## Fgd4 (FYVE, RhoGEF and PH domain-containing protein 4), Rattus norvegicus

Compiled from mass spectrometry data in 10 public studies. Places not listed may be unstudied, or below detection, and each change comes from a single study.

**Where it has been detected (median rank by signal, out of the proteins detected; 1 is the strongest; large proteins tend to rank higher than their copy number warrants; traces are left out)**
cortical neurons | #1800 of 4700 (1 study)
lateral septum | #2300 of 3800 (1 study)
liver | #2900 of 4600 (3 studies, 1800 to 4100)
neurointermediate lobe of pituitary | #3800 of 7800 (1 study)
spinal cord | #4400 of 7100 (1 study)
NR8383 cells | #4200 of 6000 (1 study)
kidney | #4900 of 7600 (2 studies, 4800 to 4900)
INS-1E cells | #6200 of 10000 (1 study)

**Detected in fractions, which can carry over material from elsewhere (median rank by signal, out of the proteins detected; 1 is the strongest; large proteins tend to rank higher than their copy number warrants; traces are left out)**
INS-1E cells, nucleus | #2200 of 9300 (1 study)

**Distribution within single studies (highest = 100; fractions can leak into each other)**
fractions of INS-1E cells: nucleus 100, membranes 16, whole 13, cytoplasm 9

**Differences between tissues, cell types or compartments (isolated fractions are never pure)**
nucleus vs total lysate, in Rattus norvegicus INS-1E cells: 7.4-fold higher (n=3)